== psuG Pseudouridine-5'-phosphate glycosidase in Staphylococcus aureus ==

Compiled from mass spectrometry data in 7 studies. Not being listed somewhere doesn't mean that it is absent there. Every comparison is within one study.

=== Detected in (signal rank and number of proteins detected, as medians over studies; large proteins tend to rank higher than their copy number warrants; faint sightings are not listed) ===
cultured cells; rank 690 of 1600 (3 studies, 310 to 920)

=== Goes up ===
monensin-resistant mutant 2 vs susceptible parent strain, in Staphylococcus aureus USA300 JE2 strains grown in Mueller-Hinton broth: 1.5-fold (n=2)
monensin-resistant mutant 3 vs susceptible parent strain, in Staphylococcus aureus USA300 JE2 strains grown in Mueller-Hinton broth: 2.5-fold (n=2)
monensin-resistant mutant 4 vs susceptible parent strain, in Staphylococcus aureus USA300 JE2 strains grown in Mueller-Hinton broth: 1.7-fold (n=2)
0.39 µM I16 vs DMSO, exponential phase, in Staphylococcus aureus NCTC 8325 cultures in exponential growth phase: 5.5-fold (n=3)
3.13 µM I16 vs DMSO, exponential phase, in Staphylococcus aureus NCTC 8325 cultures in exponential growth phase: 9.2-fold (n=3)
0.39 µM I16 vs DMSO, stationary phase, in Staphylococcus aureus NCTC 8325 cultures in stationary growth phase: 2.1-fold (n=3)
3.13 µM I16 vs DMSO, stationary phase, in Staphylococcus aureus NCTC 8325 cultures in stationary growth phase: 6.3-fold (n=3)
6 h vs 3 h of growth, in cells of Staphylococcus aureus USA300 LAC grown in TSB: 2-fold (n=4)
16 h vs 3 h of growth, in cells of Staphylococcus aureus USA300 LAC grown in TSB: 5.1-fold (n=4)
growth on bovine serum vs growth on BHI, in Staphylococcus aureus JE2 (MRSA) cultures grown on agar: quantified only in Serum (n=5)
growth in milk vs growth on BHI, in Staphylococcus aureus JE2 (MRSA) cultures grown on agar: quantified only in Milk (n=5)

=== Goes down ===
sorafenib-resistant isolate (2nd) vs wild type, in Staphylococcus aureus NCTC 8325 cells grown in B medium: 1.6-fold (n=4)
sorafenib-resistant isolate (3rd) vs wild type, in Staphylococcus aureus NCTC 8325 cells grown in B medium: 2-fold (n=4)
500 µM 2,2-dipyridyl (6 h) vs untreated, in Staphylococcus aureus USA300 LAC wild-type cells grown in TSB: quantified only in untreated (n=3)
6 µM L15 (5 h) vs DMSO, in Staphylococcus aureus USA300 Lac (JE2) cells: 1.6-fold (n=4)
growth in milk vs growth on bovine serum, in Staphylococcus aureus JE2 (MRSA) cultures grown on agar: 1.8-fold (n=5)